== Escherichia coli vsr (DNA mismatch endonuclease Vsr) ==

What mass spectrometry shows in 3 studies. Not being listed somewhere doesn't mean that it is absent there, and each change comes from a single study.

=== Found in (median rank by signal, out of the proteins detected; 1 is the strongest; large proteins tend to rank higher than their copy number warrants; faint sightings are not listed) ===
  cultured cells — no. 1600 of 2200 (1 study)

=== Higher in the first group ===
  nitroxoline-resistant mutant M1 vs wild type — Escherichia coli ATCC 25922 grown to early stationary phase in Mueller-Hinton broth — 3.7x (n=4)
  nitroxoline-resistant mutant M7 vs wild type — Escherichia coli ATCC 25922 grown to early stationary phase in Mueller-Hinton broth — 1.7x (n=4)
  lon E240K suppressor vs rnpA49 parent, both at 30 C — Escherichia coli K-12 MG1655 cultures — 1.3x (n=2)
  5x rnpA49 amplification vs rnpA49 parent, both at 30 C — Escherichia coli K-12 MG1655 cultures — 1.3x (n=2)